Drosophila melanogaster Methionine-R-sulfoxide reductase B1 (SelR) [Q8INK9]

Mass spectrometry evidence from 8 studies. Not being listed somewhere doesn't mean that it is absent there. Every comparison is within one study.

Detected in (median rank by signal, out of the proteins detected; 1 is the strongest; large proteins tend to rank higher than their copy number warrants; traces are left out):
- head; no. 1600 of 4600 (4 studies, 340 to 3300)
- larva; no. 2500 of 5100 (2 studies, 2300 to 2600)
- prepupa; no. 3400 of 6900 (1 study)
- testis; no. 3100 of 5700 (1 study)

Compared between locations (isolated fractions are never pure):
- jump muscle vs flight muscle, in Drosophila melanogaster: 1.7x lower (n=2)